## 5577483 (Proteasome subunit beta), Aedes aegypti

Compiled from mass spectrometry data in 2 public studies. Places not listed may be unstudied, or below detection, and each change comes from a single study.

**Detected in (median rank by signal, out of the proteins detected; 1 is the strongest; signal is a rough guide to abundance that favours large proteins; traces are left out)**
  Aag-2 cells (Aedes aegypti with Chikungunya virus)  #210 of 1300 (1 study)
  Aag-2 cells  #270 of 1400 (1 study)
  testis (Aedes aegypti with Wolbachia pipientis)  #660 of 2400 (1 study)
  embryo (Aedes aegypti with Wolbachia pipientis)  #440 of 1000 (1 study)